## Trypanosoma cruzi C4B63_4g473 CYTH domain-containing protein

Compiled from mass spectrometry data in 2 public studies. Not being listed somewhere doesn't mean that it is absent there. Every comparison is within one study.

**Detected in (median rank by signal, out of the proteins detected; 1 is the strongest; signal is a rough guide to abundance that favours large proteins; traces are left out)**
cultured cells — #1000 of 3200 (1 study)
trypomastigotes — #1300 of 2300 (1 study)
cultured cells (Trypanosoma cruzi with Rattus norvegicus) — #1800 of 3100 (1 study)

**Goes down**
Trypanosoma cruzi Sylvio X10 metacyclic trypomastigotes purified from culture vs Trypanosoma cruzi Sylvio X10 epimastigotes from axenic culture; metacyclic trypomastigotes vs epimastigotes: 2× (n=4)
Trypanosoma cruzi Sylvio X10 amastigotes purified from infected H9-C2 cardiomyocyte cultures vs Trypanosoma cruzi Sylvio X10 epimastigotes from axenic culture; amastigotes vs epimastigotes: 2.5× (n=4)
Trypanosoma cruzi Sylvio X10 cell culture-derived trypomastigotes from infected H9-C2 cardiomyocyte cultures vs Trypanosoma cruzi Sylvio X10 epimastigotes from axenic culture; cell-derived trypomastigotes vs epimastigotes: 2.1× (n=4)